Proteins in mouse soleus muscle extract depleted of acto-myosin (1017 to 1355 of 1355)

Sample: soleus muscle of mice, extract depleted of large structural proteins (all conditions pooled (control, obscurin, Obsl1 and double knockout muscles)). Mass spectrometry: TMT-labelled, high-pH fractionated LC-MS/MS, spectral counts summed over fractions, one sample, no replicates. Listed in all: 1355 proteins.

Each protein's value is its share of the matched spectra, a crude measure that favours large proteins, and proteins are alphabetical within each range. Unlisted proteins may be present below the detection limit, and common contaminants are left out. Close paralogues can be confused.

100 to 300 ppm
{"id": "gi|1039779611", "protein": "persulfide dioxygenase ETHE1, mitochondrial isoform X1"}
{"id": "gi|14780884", "protein": "polymerase delta-interacting protein 2"}
{"id": "gi|148747522", "protein": "cytochrome P450, family 2, subfamily d, polypeptide 22"}
{"id": "gi|150456419", "protein": "ATP-dependent RNA helicase A"}
{"id": "gi|226958616", "protein": "dehydrogenase/reductase SDR family member 7 precursor"}
{"id": "gi|27369533", "protein": "nuclear pore complex protein Nup93"}
{"id": "gi|31981382", "protein": "inosine-5'-monophosphate dehydrogenase 2"}
{"id": "gi|31981515", "protein": "60S ribosomal protein L7"}
{"id": "gi|359806841", "protein": "evolutionarily conserved signaling intermediate in Toll pathway, mitochondrial precursor"}
{"id": "gi|47059051", "protein": "serine/threonine-protein phosphatase 2A 56 kDa regulatory subunit alpha isoform"}
{"id": "gi|568922111", "protein": "ATP-binding cassette sub-family D member 3 isoform X1"}
{"id": "gi|568947548", "protein": "U1 small nuclear ribonucleoprotein 70 kDa isoform X1"}
{"id": "gi|568978813", "protein": "maleylacetoacetate isomerase isoform X1"}
{"id": "gi|568979082", "protein": "protein phosphatase 1A isoform X1"}
{"id": "gi|85861182", "protein": "retinal dehydrogenase 1"}

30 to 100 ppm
{"gene or accession": "gi|10181116", "protein": "28S ribosomal protein S31, mitochondrial precursor"}
{"gene or accession": "gi|1034218535", "protein": "ras-related protein Rab-3A"}
{"gene or accession": "gi|1039728593", "protein": "N-lysine methyltransferase SMYD2 isoform X3"}
{"gene or accession": "gi|1039728875", "protein": "torsin-1A-interacting protein 2 isoform X1"}
{"gene or accession": "gi|1039729067", "protein": "type I inositol 3,4-bisphosphate 4-phosphatase isoform X1"}
{"gene or accession": "gi|1039729254", "protein": "ribosomal protein S6 kinase delta-1 isoform X5"}
{"gene or accession": "gi|1039729515", "protein": "heterogeneous nuclear ribonucleoprotein U isoform X1"}
{"gene or accession": "gi|1039729857", "protein": "transcription elongation factor B polypeptide 1 isoform X1"}
{"gene or accession": "gi|1039730472", "protein": "lamin-B receptor isoform X1"}
{"gene or accession": "gi|1039731829", "protein": "nicalin isoform X1"}
{"gene or accession": "gi|1039732693", "protein": "ubiquitin-conjugating enzyme E2 R1 isoform X1"}
{"gene or accession": "gi|1039732818", "protein": "myosin light chain 6B isoform X1"}
{"gene or accession": "gi|1039735631", "protein": "epsin-2 isoform X3"}
{"gene or accession": "gi|1039738290", "protein": "bifunctional coenzyme A synthase isoform X1"}
{"gene or accession": "gi|1039741935", "protein": "uncharacterized aarF domain-containing protein kinase 1 isoform X3"}
{"gene or accession": "gi|1039748110", "protein": "voltage-dependent L-type calcium channel subunit beta-3 isoform X1"}
{"gene or accession": "gi|1039748421", "protein": "poly(rC)-binding protein 2 isoform X13"}
{"gene or accession": "gi|1039749710", "protein": "myotubularin-related protein 5 isoform X7"}
{"gene or accession": "gi|1039750839", "protein": "lipoma-preferred partner homolog isoform X2"}
{"gene or accession": "gi|1039751257", "protein": "39S ribosomal protein L39, mitochondrial isoform X1"}
{"gene or accession": "gi|1039753037", "protein": "protein ABHD16A isoform X1"}
{"gene or accession": "gi|1039754272", "protein": "Na(+)/H(+) exchange regulatory cofactor NHE-RF2 isoform X1"}
{"gene or accession": "gi|1039754281", "protein": "UBX domain-containing protein 6 isoform X1"}
{"gene or accession": "gi|1039754436", "protein": "ran-binding protein 3 isoform X3"}
{"gene or accession": "gi|1039755482", "protein": "cytochrome b5 isoform X1"}
{"gene or accession": "gi|1039756274", "protein": "E3 ubiquitin-protein ligase RNF14 isoform X1"}
{"gene or accession": "gi|1039758367", "protein": "sideroflexin-3 isoform X3"}
{"gene or accession": "gi|1039760901", "protein": "ATP-dependent zinc metalloprotease YME1L1 isoform X1"}
{"gene or accession": "gi|1039761636", "protein": "GTPase-activating protein and VPS9 domain-containing protein 1 isoform X1"}
{"gene or accession": "gi|1039763554", "protein": "calcium/calmodulin-dependent protein kinase type II subunit delta isoform X11"}
{"gene or accession": "gi|1039763889", "protein": "heat shock 70 kDa protein 4L isoform X1"}
{"gene or accession": "gi|1039764275", "protein": "chloride channel CLIC-like protein 1 isoform X1"}
{"gene or accession": "gi|1039764808", "protein": "tropomyosin alpha-3 chain isoform X4"}
{"gene or accession": "gi|1039765595", "protein": "choline/ethanolaminephosphotransferase 1 isoform X1"}
{"gene or accession": "gi|1039766668", "protein": "hydroxymethylglutaryl-CoA lyase, mitochondrial isoform X2"}
{"gene or accession": "gi|1039766858", "protein": "major urinary protein 5 isoform X1"}
{"gene or accession": "gi|1039767400", "protein": "nardilysin isoform X3"}
{"gene or accession": "gi|1039767509", "protein": "eukaryotic translation initiation factor 4 gamma 3 isoform X7"}
{"gene or accession": "gi|1039770269", "protein": "alpha-adducin isoform X5"}
{"gene or accession": "gi|1039772015", "protein": "septin-11 isoform X9"}
{"gene or accession": "gi|1039777058", "protein": "branched-chain-amino-acid aminotransferase, mitochondrial isoform X3"}
{"gene or accession": "gi|1039778007", "protein": "splicing factor U2AF 65 kDa subunit isoform X3"}
{"gene or accession": "gi|1039790226", "protein": "anoctamin-8 isoform X1"}
{"gene or accession": "gi|1039790598", "protein": "peroxisomal coenzyme A diphosphatase NUDT7 isoform X1"}
{"gene or accession": "gi|1039790617", "protein": "ATP-dependent RNA helicase DDX39A isoform X1"}
{"gene or accession": "gi|1039793933", "protein": "trafficking kinesin-binding protein 1 isoform X7"}
{"gene or accession": "gi|1039796206", "protein": "dystrophin isoform X3"}
{"gene or accession": "gi|10946854", "protein": "ribose-phosphate pyrophosphokinase 1"}
{"gene or accession": "gi|110347406", "protein": "complement factor I precursor"}
{"gene or accession": "gi|11038664", "protein": "ATP-binding cassette sub-family C member 9 isoform b"}
{"gene or accession": "gi|110625681", "protein": "peptidyl-prolyl cis-trans isomerase CWC27 homolog"}
{"gene or accession": "gi|110625726", "protein": "alpha-ketoglutarate-dependent dioxygenase alkB homolog 3"}
{"gene or accession": "gi|111154109", "protein": "GTPase NRas precursor"}
{"gene or accession": "gi|112181182", "protein": "cytochrome c oxidase subunit 5A, mitochondrial precursor"}
{"gene or accession": "gi|11230780", "protein": "tumor susceptibility gene 101 protein"}
{"gene or accession": "gi|112363107", "protein": "neurofilament medium polypeptide"}
{"gene or accession": "gi|112817607", "protein": "thioredoxin-related transmembrane protein 4 precursor"}
{"gene or accession": "gi|113680348", "protein": "fascin"}
{"gene or accession": "gi|113865977", "protein": "lactadherin isoform 2 precursor"}
{"gene or accession": "gi|114326446", "protein": "myosin-9"}
{"gene or accession": "gi|114326474", "protein": "neutral amino acid transporter B(0)"}
{"gene or accession": "gi|114326546", "protein": "phosphoglycerate mutase 1"}
{"gene or accession": "gi|115334671", "protein": "4-trimethylaminobutyraldehyde dehydrogenase precursor"}
{"gene or accession": "gi|117606335", "protein": "pigment epithelium-derived factor precursor"}
{"gene or accession": "gi|117938332", "protein": "spectrin beta chain, non-erythrocytic 1 isoform 1"}
{"gene or accession": "gi|118344452", "protein": "signal recognition particle subunit SRP72"}
{"gene or accession": "gi|119372288", "protein": "tensin-2"}
{"gene or accession": "gi|12025542", "protein": ""}
{"gene or accession": "gi|120444910", "protein": "ras-related GTP-binding protein D"}
{"gene or accession": "gi|123701966", "protein": "BTB/POZ domain-containing protein KCTD12"}
{"gene or accession": "gi|124248560", "protein": "telethonin"}
{"gene or accession": "gi|124286811", "protein": "neurofilament heavy polypeptide"}
{"gene or accession": "gi|124486674", "protein": "connector enhancer of kinase suppressor of ras 1"}
{"gene or accession": "gi|124486975", "protein": "filamin-A-interacting protein 1"}
{"gene or accession": "gi|124487061", "protein": "palladin isoform 4"}
{"gene or accession": "gi|124487483", "protein": "2-oxoglutarate dehydrogenase-like, mitochondrial"}
{"gene or accession": "gi|124517663", "protein": "annexin A1"}
{"gene or accession": "gi|125656173", "protein": "acetyl-CoA carboxylase 1"}
{"gene or accession": "gi|126012517", "protein": "aminoacyl tRNA synthase complex-interacting multifunctional protein 1"}
{"gene or accession": "gi|126723102", "protein": "protein EFR3 homolog B"}
{"gene or accession": "gi|128485674", "protein": "potassium voltage-gated channel subfamily A member 7"}
{"gene or accession": "gi|12963511", "protein": "40S ribosomal protein S19"}
{"gene or accession": "gi|12963615", "protein": "tubulin beta-3 chain"}
{"gene or accession": "gi|13195604", "protein": "40S ribosomal protein S23"}
{"gene or accession": "gi|133505676", "protein": "neuralized-like protein 2"}
{"gene or accession": "gi|13384642", "protein": "synaptojanin-2-binding protein"}
{"gene or accession": "gi|13384660", "protein": "39S ribosomal protein L2, mitochondrial isoform 1 precursor"}
{"gene or accession": "gi|13384742", "protein": "28S ribosomal protein S36, mitochondrial isoform 1"}
{"gene or accession": "gi|13384810", "protein": "acylphosphatase-1"}
{"gene or accession": "gi|13385134", "protein": "signal peptidase complex subunit 2"}
{"gene or accession": "gi|13385672", "protein": "solute carrier family 25 member 46"}
{"gene or accession": "gi|13385800", "protein": "transcription elongation factor B polypeptide 2"}
{"gene or accession": "gi|134053913", "protein": "26S proteasome non-ATPase regulatory subunit 5"}
{"gene or accession": "gi|134288882", "protein": "collagen alpha-1(XV) chain precursor"}
{"gene or accession": "gi|13994195", "protein": "serine/threonine-protein phosphatase PP1-alpha catalytic subunit"}
{"gene or accession": "gi|145279175", "protein": "myomesin-1 isoform 1"}
{"gene or accession": "gi|145279229", "protein": "very-long-chain (3R)-3-hydroxyacyl-CoA dehydratase 1 isoform 1"}
{"gene or accession": "gi|15042947", "protein": "60S ribosomal protein L35a"}
{"gene or accession": "gi|153792729", "protein": "39S ribosomal protein L24, mitochondrial precursor"}
{"gene or accession": "gi|15617203", "protein": "chloride intracellular channel protein 1"}
{"gene or accession": "gi|157739934", "protein": "dehydrogenase/reductase SDR family member 7C precursor"}
{"gene or accession": "gi|157951604", "protein": "adenylyl cyclase-associated protein 1"}
{"gene or accession": "gi|157951698", "protein": "complement C4-B precursor"}
{"gene or accession": "gi|157952206", "protein": "BAG family molecular chaperone regulator 1 isoform 1L"}
{"gene or accession": "gi|158186704", "protein": "heterogeneous nuclear ribonucleoprotein M isoform b"}
{"gene or accession": "gi|158749640", "protein": "prolactin regulatory element-binding protein isoform 1"}
{"gene or accession": "gi|158937256", "protein": "NADH dehydrogenase [ubiquinone] complex I, assembly factor 7 precursor"}
{"gene or accession": "gi|158937298", "protein": "elongator complex protein 1"}
{"gene or accession": "gi|158937300", "protein": "translocation protein SEC63 homolog"}
{"gene or accession": "gi|158966667", "protein": "rab3 GTPase-activating protein catalytic subunit"}
{"gene or accession": "gi|160333901", "protein": "cell surface glycoprotein MUC18 precursor"}
{"gene or accession": "gi|160420308", "protein": "histone H2B type 1-P isoform 1"}
{"gene or accession": "gi|161086988", "protein": "nitric oxide synthase, endothelial"}
{"gene or accession": "gi|161484642", "protein": "MICOS complex subunit Mic26 isoform 1 precursor"}
{"gene or accession": "gi|162135936", "protein": "NEDD8-activating enzyme E1 catalytic subunit isoform 1"}
{"gene or accession": "gi|163914390", "protein": "plasma protease C1 inhibitor precursor"}
{"gene or accession": "gi|164607137", "protein": "guanine nucleotide-binding protein G(o) subunit alpha isoform B"}
{"gene or accession": "gi|164663791", "protein": "protein kinase C alpha type"}
{"gene or accession": "gi|165377065", "protein": "UMP-CMP kinase"}
{"gene or accession": "gi|165377206", "protein": "translocon-associated protein subunit alpha precursor"}
{"gene or accession": "gi|16716467", "protein": "sialic acid synthase"}
{"gene or accession": "gi|16716595", "protein": "inositol monophosphatase 2"}
{"gene or accession": "gi|168480100", "protein": "cartilage intermediate layer protein 2 precursor"}
{"gene or accession": "gi|168693641", "protein": "SUN domain-containing protein 2 isoform 3"}
{"gene or accession": "gi|18017605", "protein": "ubiquitin-conjugating enzyme E2 N"}
{"gene or accession": "gi|188219551", "protein": "translation initiation factor eIF-2B subunit delta isoform 2"}
{"gene or accession": "gi|189181668", "protein": "actin-like protein 6A"}
{"gene or accession": "gi|189409145", "protein": "histone-arginine methyltransferase CARM1 isoform 2"}
{"gene or accession": "gi|19525729", "protein": "lambda-crystallin homolog"}
{"gene or accession": "gi|19526884", "protein": "mannose-1-phosphate guanyltransferase alpha"}
{"gene or accession": "gi|19745156", "protein": "importin-4"}
{"gene or accession": "gi|205361112", "protein": "dnaJ homolog subfamily A member 3, mitochondrial isoform 1"}
{"gene or accession": "gi|209977074", "protein": "long-chain-fatty-acid--CoA ligase 3 isoform a"}
{"gene or accession": "gi|21312314", "protein": "dual specificity protein phosphatase 3"}
{"gene or accession": "gi|21312406", "protein": "ADP-dependent glucokinase precursor"}
{"gene or accession": "gi|21312564", "protein": "calponin-3"}
{"gene or accession": "gi|21313128", "protein": "mitochondrial import inner membrane translocase subunit Tim21"}
{"gene or accession": "gi|21313210", "protein": "thioredoxin-related transmembrane protein 2 isoform a precursor"}
{"gene or accession": "gi|21313396", "protein": "cob(I)yrinic acid a,c-diamide adenosyltransferase, mitochondrial precursor"}
{"gene or accession": "gi|21313438", "protein": "exocyst complex component 2"}
{"gene or accession": "gi|21313668", "protein": "adipocyte plasma membrane-associated protein"}
{"gene or accession": "gi|213512915", "protein": "ubiquinol-cytochrome-c reductase complex assembly factor 1"}
{"gene or accession": "gi|21450187", "protein": "cat eye syndrome critical region protein 5 homolog precursor"}
{"gene or accession": "gi|21450323", "protein": "heterogeneous nuclear ribonucleoprotein U-like protein 1 isoform 1"}
{"gene or accession": "gi|215983062", "protein": "EH domain-containing protein 3"}
{"gene or accession": "gi|21687182", "protein": "voltage-dependent calcium channel gamma-6 subunit"}
{"gene or accession": "gi|21703344", "protein": "GTP-binding protein SAR1a"}
{"gene or accession": "gi|21728376", "protein": "myosin regulatory light chain 12B"}
{"gene or accession": "gi|21735489", "protein": "UPF0598 protein C8orf82 homolog isoform 1"}
{"gene or accession": "gi|218156289", "protein": "complement factor B isoform 1 precursor"}
{"gene or accession": "gi|219842353", "protein": "protein argonaute-2"}
{"gene or accession": "gi|22122367", "protein": "WD repeat domain phosphoinositide-interacting protein 1"}
{"gene or accession": "gi|22128627", "protein": "sorbitol dehydrogenase"}
{"gene or accession": "gi|22267448", "protein": "transmembrane protein 33 isoform 1"}
{"gene or accession": "gi|225007582", "protein": "huntingtin-interacting protein 1"}
{"gene or accession": "gi|225543110", "protein": "YTH domain-containing family protein 2"}
{"gene or accession": "gi|225735584", "protein": "hexokinase-1 isoform HK1"}
{"gene or accession": "gi|226051567", "protein": "ran GTPase-activating protein 1"}
{"gene or accession": "gi|226442901", "protein": "la-related protein 1"}
{"gene or accession": "gi|226443026", "protein": "nucleosome assembly protein 1-like 1 isoform 1 precursor"}
{"gene or accession": "gi|227116320", "protein": "FK506-binding protein 15"}
{"gene or accession": "gi|227452236", "protein": "5'-AMP-activated protein kinase catalytic subunit alpha-2"}
{"gene or accession": "gi|22779899", "protein": "cell division cycle 5-like protein"}
{"gene or accession": "gi|227908782", "protein": "elongation factor-like GTPase 1"}
{"gene or accession": "gi|227908819", "protein": "probable threonine--tRNA ligase 2, cytoplasmic"}
{"gene or accession": "gi|238231439", "protein": "rab GTPase-binding effector protein 1 isoform 1"}
{"gene or accession": "gi|23956176", "protein": "protein SGT1 homolog"}
{"gene or accession": "gi|23956194", "protein": "ADP-ribosylation factor-like protein 8A"}
{"gene or accession": "gi|23956396", "protein": "erlin-2"}
{"gene or accession": "gi|240120117", "protein": "2-amino-3-ketobutyrate coenzyme A ligase, mitochondrial isoform a"}
{"gene or accession": "gi|25141335", "protein": "copine-3"}
{"gene or accession": "gi|254039596", "protein": "iron-sulfur cluster assembly 2 homolog, mitochondrial precursor"}
{"gene or accession": "gi|254281222", "protein": "serine protease HTRA2, mitochondrial"}
{"gene or accession": "gi|254540162", "protein": "propionyl-CoA carboxylase alpha chain, mitochondrial precursor"}
{"gene or accession": "gi|254675232", "protein": "UPF0553 protein C9orf64 homolog"}
{"gene or accession": "gi|254675335", "protein": "peripherin isoform 1"}
{"gene or accession": "gi|256665234", "protein": "cytosolic purine 5'-nucleotidase isoform 1"}
{"gene or accession": "gi|258613873", "protein": "methylthioribulose-1-phosphate dehydratase"}
{"gene or accession": "gi|26006861", "protein": "pyridoxal kinase"}
{"gene or accession": "gi|260166719", "protein": "cytoskeleton-associated protein 5 isoform 2"}
{"gene or accession": "gi|269954711", "protein": "tubulin--tyrosine ligase-like protein 12"}
{"gene or accession": "gi|27369922", "protein": "dynamin-3 isoform 2"}
{"gene or accession": "gi|27370562", "protein": "tubulin-specific chaperone cofactor E-like protein"}
{"gene or accession": "gi|27734154", "protein": "ras-related protein Rab-8B"}
{"gene or accession": "gi|27734174", "protein": "fat storage-inducing transmembrane protein 2"}
{"gene or accession": "gi|27754118", "protein": "asporin preproprotein"}
{"gene or accession": "gi|282154801", "protein": "NFU1 iron-sulfur cluster scaffold homolog, mitochondrial isoform 2 precursor"}
{"gene or accession": "gi|282165729", "protein": "mammalian ependymin-related protein 1 precursor"}
{"gene or accession": "gi|282165737", "protein": "vacuolar protein sorting-associated protein 41 homolog"}
{"gene or accession": "gi|28372479", "protein": "40S ribosomal protein S25"}
{"gene or accession": "gi|28626508", "protein": "GTP-binding protein Rheb precursor"}
{"gene or accession": "gi|28916671", "protein": "poly(ADP-ribose) glycohydrolase ARH3"}
{"gene or accession": "gi|28916687", "protein": "ras-related protein Rab-5B"}
{"gene or accession": "gi|29244556", "protein": "mannose-1-phosphate guanyltransferase beta"}
{"gene or accession": "gi|29789050", "protein": "ATP-binding cassette sub-family F member 3"}
{"gene or accession": "gi|29789128", "protein": "28S ribosomal protein S30, mitochondrial"}
{"gene or accession": "gi|30424663", "protein": "putative transferase CAF17 homolog, mitochondrial isoform 1 precursor"}
{"gene or accession": "gi|30425136", "protein": "calcium release-activated calcium channel protein 1"}
{"gene or accession": "gi|30794236", "protein": "anoctamin-10 isoform 1"}
{"gene or accession": "gi|30794450", "protein": "60S ribosomal protein L4"}
{"gene or accession": "gi|30841008", "protein": "ras-related protein Rab-18 isoform 2 precursor"}
{"gene or accession": "gi|31088872", "protein": "ATP-dependent RNA helicase SUPV3L1, mitochondrial precursor"}
{"gene or accession": "gi|31542602", "protein": "ELAV-like protein 1"}
{"gene or accession": "gi|31542819", "protein": "dimethylaniline monooxygenase"}
{"gene or accession": "gi|31542956", "protein": "ubiquitin-conjugating enzyme E2 K isoform 1"}
{"gene or accession": "gi|31559926", "protein": "zinc-binding alcohol dehydrogenase domain-containing protein 2"}
{"gene or accession": "gi|31560120", "protein": "phosducin-like protein 3"}
{"gene or accession": "gi|31560247", "protein": "tumor protein D54 isoform b"}
{"gene or accession": "gi|31560355", "protein": "2-hydroxyacyl-CoA lyase 1"}
{"gene or accession": "gi|31560618", "protein": "mitotic checkpoint protein BUB3"}
{"gene or accession": "gi|31560686", "protein": "heat shock-related 70 kDa protein 2"}
{"gene or accession": "gi|31980844", "protein": "dehydrogenase/reductase SDR family member 1"}
{"gene or accession": "gi|31980922", "protein": "elongation factor 1-beta"}
{"gene or accession": "gi|31981068", "protein": "microsomal glutathione S-transferase 1"}
{"gene or accession": "gi|31981470", "protein": "39S ribosomal protein L3, mitochondrial"}
{"gene or accession": "gi|31981509", "protein": "metalloreductase STEAP4"}
{"gene or accession": "gi|31981562", "protein": "pyruvate kinase PKM isoform M2"}
{"gene or accession": "gi|31981600", "protein": "NADH dehydrogenase [ubiquinone] 1 alpha subcomplex subunit 2"}
{"gene or accession": "gi|31981830", "protein": "cytochrome c oxidase subunit 7A2, mitochondrial precursor"}
{"gene or accession": "gi|31982330", "protein": "golgin subfamily A member 3"}
{"gene or accession": "gi|326537318", "protein": "tripartite motif-containing protein 47 isoform 1"}
{"gene or accession": "gi|33468857", "protein": "histidine triad nucleotide-binding protein 1"}
{"gene or accession": "gi|33563284", "protein": "COP9 signalosome complex subunit 6"}
{"gene or accession": "gi|33563290", "protein": "methyltransferase-like protein 7A"}
{"gene or accession": "gi|33859488", "protein": "tubulin beta-2A chain"}
{"gene or accession": "gi|33859530", "protein": "quinone oxidoreductase"}
{"gene or accession": "gi|33859660", "protein": "serine/threonine-protein phosphatase 2A 56 kDa regulatory subunit epsilon isoform"}
{"gene or accession": "gi|33859662", "protein": "synaptic vesicle membrane protein VAT-1 homolog"}
{"gene or accession": "gi|339895913", "protein": "AP-1 complex subunit beta-1 isoform 1"}
{"gene or accession": "gi|34328219", "protein": "podocalyxin precursor"}
{"gene or accession": "gi|34328379", "protein": "probable D-lactate dehydrogenase, mitochondrial"}
{"gene or accession": "gi|358437972", "protein": "calcium-activated potassium channel subunit alpha-1 isoform 4"}
{"gene or accession": "gi|359374219", "protein": "solute carrier family 12 member 4 isoform 1"}
{"gene or accession": "gi|37202121", "protein": "4-aminobutyrate aminotransferase, mitochondrial isoform 1 precursor"}
{"gene or accession": "gi|37700232", "protein": "nucleoside diphosphate kinase A"}
{"gene or accession": "gi|37718983", "protein": "ras-related protein Rab-35"}
{"gene or accession": "gi|38348246", "protein": "TNF receptor-associated factor 6"}
{"gene or accession": "gi|39930435", "protein": "translational activator of cytochrome c oxidase 1"}
{"gene or accession": "gi|40254160", "protein": "ras-related protein Rap-2a precursor"}
{"gene or accession": "gi|406855423", "protein": "NADH dehydrogenase [ubiquinone] iron-sulfur protein 8, mitochondrial"}
{"gene or accession": "gi|407339783", "protein": "reticulon-3 isoform 5"}
{"gene or accession": "gi|409191595", "protein": "dnaJ homolog subfamily C member 5"}
{"gene or accession": "gi|45544618", "protein": "S-methyl-5'-thioadenosine phosphorylase"}
{"gene or accession": "gi|45592930", "protein": "serine/threonine-protein phosphatase 2B catalytic subunit beta isoform isoform 1"}
{"gene or accession": "gi|459683845", "protein": "60S ribosomal protein L22 isoform b"}
{"gene or accession": "gi|46559406", "protein": "serine/threonine-protein kinase PAK 2 precursor"}
{"gene or accession": "gi|47059484", "protein": "histone-binding protein RBBP4"}
{"gene or accession": "gi|47523981", "protein": "probable aminopeptidase NPEPL1"}
{"gene or accession": "gi|476007882", "protein": "fructose-bisphosphate aldolase A-like"}
{"gene or accession": "gi|51172612", "protein": "vitamin D-binding protein precursor"}
{"gene or accession": "gi|546231447", "protein": "transmembrane protein 201 isoform d"}
{"gene or accession": "gi|56682933", "protein": "TAR DNA-binding protein 43 isoform 4"}
{"gene or accession": "gi|56711244", "protein": "NADH dehydrogenase [ubiquinone] iron-sulfur protein 6, mitochondrial precursor"}
{"gene or accession": "gi|568599837", "protein": "autophagy-related protein 9A isoform a"}
{"gene or accession": "gi|568905274", "protein": "acyl-protein thioesterase 1 isoform X2"}
{"gene or accession": "gi|568911608", "protein": "bifunctional glutamate/proline--tRNA ligase isoform X1"}
{"gene or accession": "gi|568915098", "protein": "apoptosis inhibitor 5 isoform X1"}
{"gene or accession": "gi|568923878", "protein": "nexilin isoform X3"}
{"gene or accession": "gi|568926142", "protein": "multiple PDZ domain protein isoform X7"}
{"gene or accession": "gi|568928993", "protein": "thyroid hormone receptor-associated protein 3 isoform X1"}
{"gene or accession": "gi|568934614", "protein": "protein furry homolog-like isoform X7"}
{"gene or accession": "gi|568939230", "protein": "sister chromatid cohesion protein PDS5 homolog B isoform X1"}
{"gene or accession": "gi|568941475", "protein": "zyxin isoform X1"}
{"gene or accession": "gi|568942002", "protein": "cullin-1 isoform X1"}
{"gene or accession": "gi|568942909", "protein": "solute carrier family 41 member 3 isoform X1"}
{"gene or accession": "gi|568945144", "protein": "60S ribosomal protein L28 isoform X1"}
{"gene or accession": "gi|568950028", "protein": "syntaxin-4 isoform X1"}
{"gene or accession": "gi|568956865", "protein": "acyl-CoA synthetase family member 3, mitochondrial isoform X1"}
{"gene or accession": "gi|568960101", "protein": "N-acetylated-alpha-linked acidic dipeptidase 2 isoform X1"}
{"gene or accession": "gi|568963563", "protein": "1-phosphatidylinositol 4,5-bisphosphate phosphodiesterase delta-1 isoform X1"}
{"gene or accession": "gi|568971820", "protein": "immunity-related GTPase family M protein 1 isoform X1"}
{"gene or accession": "gi|568972110", "protein": "glycylpeptide N-tetradecanoyltransferase 1 isoform X1"}
{"gene or accession": "gi|568974220", "protein": "ras GTPase-activating protein-binding protein 1 isoform X1"}
{"gene or accession": "gi|568979321", "protein": "serine/threonine-protein kinase Nek9 isoform X1"}
{"gene or accession": "gi|568988222", "protein": "WD repeat- and FYVE domain-containing protein 4 isoform X1"}
{"gene or accession": "gi|568991833", "protein": "beta-1-syntrophin isoform X1"}
{"gene or accession": "gi|568994404", "protein": "sarcalumenin isoform X2"}
{"gene or accession": "gi|568995630", "protein": "target of Nesh-SH3 isoform X24"}
{"gene or accession": "gi|568995942", "protein": "glycogen synthase kinase-3 beta isoform X1"}
{"gene or accession": "gi|568996514", "protein": "PEST proteolytic signal-containing nuclear protein isoform X1"}
{"gene or accession": "gi|568996638", "protein": "poly"}
{"gene or accession": "gi|568999008", "protein": "flotillin-1 isoform X1"}
{"gene or accession": "gi|569003053", "protein": "calcium/calmodulin-dependent protein kinase type II subunit alpha isoform X1"}
{"gene or accession": "gi|569006581", "protein": "1-phosphatidylinositol 4,5-bisphosphate phosphodiesterase beta-3 isoform X1"}
{"gene or accession": "gi|58037095", "protein": "SPRY domain-containing protein 4"}
{"gene or accession": "gi|594190942", "protein": "sodium/potassium-transporting ATPase subunit alpha-3"}
{"gene or accession": "gi|597517908", "protein": "nucleoside diphosphate-linked moiety X motif 6 isoform 1"}
{"gene or accession": "gi|6677819", "protein": "ras-related protein R-Ras precursor"}
{"gene or accession": "gi|6678281", "protein": "indolethylamine N-methyltransferase"}
{"gene or accession": "gi|6679160", "protein": "nucleoredoxin"}
{"gene or accession": "gi|6679182", "protein": "alpha-1-acid glycoprotein 1 precursor"}
{"gene or accession": "gi|6679587", "protein": "ras-related protein Rab-1A"}
{"gene or accession": "gi|6680121", "protein": "glutathione S-transferase Mu 2"}
{"gene or accession": "gi|6680924", "protein": "cofilin-1"}
{"gene or accession": "gi|6681069", "protein": "cysteine and glycine-rich protein 1"}
{"gene or accession": "gi|6753198", "protein": "BCL2/adenovirus E1B 19 kDa protein-interacting protein 3"}
{"gene or accession": "gi|6753294", "protein": "catenin alpha-1"}
{"gene or accession": "gi|6753448", "protein": "tripeptidyl-peptidase 1 preproprotein"}
{"gene or accession": "gi|6753618", "protein": "D-dopachrome decarboxylase"}
{"gene or accession": "gi|6753960", "protein": "guanine deaminase"}
{"gene or accession": "gi|6754086", "protein": "glutathione S-transferase Mu 5"}
{"gene or accession": "gi|6754220", "protein": "heterogeneous nuclear ribonucleoprotein A1 isoform a"}
{"gene or accession": "gi|6755210", "protein": "26S proteasome non-ATPase regulatory subunit 13"}
{"gene or accession": "gi|6755252", "protein": "transcriptional activator protein Pur-beta"}
{"gene or accession": "gi|6755358", "protein": "60S ribosomal protein L8"}
{"gene or accession": "gi|6755368", "protein": "40S ribosomal protein S18"}
{"gene or accession": "gi|6755448", "protein": "vesicle-trafficking protein SEC22b precursor"}
{"gene or accession": "gi|6755600", "protein": "extracellular superoxide dismutase"}
{"gene or accession": "gi|6756039", "protein": "14-3-3 protein theta"}
{"gene or accession": "gi|7106429", "protein": "synaptogyrin-2"}
{"gene or accession": "gi|7304963", "protein": "chloride intracellular channel protein 4"}
{"gene or accession": "gi|74315957", "protein": "leiomodin-2"}
{"gene or accession": "gi|755491666", "protein": "RB1-inducible coiled-coil protein 1 isoform X1"}
{"gene or accession": "gi|755497409", "protein": "protein transport protein Sec16A isoform X6"}
{"gene or accession": "gi|755509679", "protein": "protein 4.1 isoform X1"}
{"gene or accession": "gi|755512160", "protein": "guanylate binding protein 6 isoform X4"}
{"gene or accession": "gi|755541490", "protein": "neuroblastoma-amplified sequence isoform X4"}
{"gene or accession": "gi|755562481", "protein": "serine/threonine-protein phosphatase 6 regulatory subunit 3 isoform X6"}
{"gene or accession": "gi|75992911", "protein": "long-chain-fatty-acid--CoA ligase 6 isoform 1"}
{"gene or accession": "gi|9055370", "protein": "eukaryotic translation initiation factor 3 subunit I"}
{"gene or accession": "gi|922959926", "protein": "heterogeneous nuclear ribonucleoprotein H2"}
{"gene or accession": "gi|93277108", "protein": "1,5-anhydro-D-fructose reductase"}
{"gene or accession": "gi|9625037", "protein": "rho-related GTP-binding protein RhoG precursor"}
{"gene or accession": "gi|9845257", "protein": "histone H1.2"}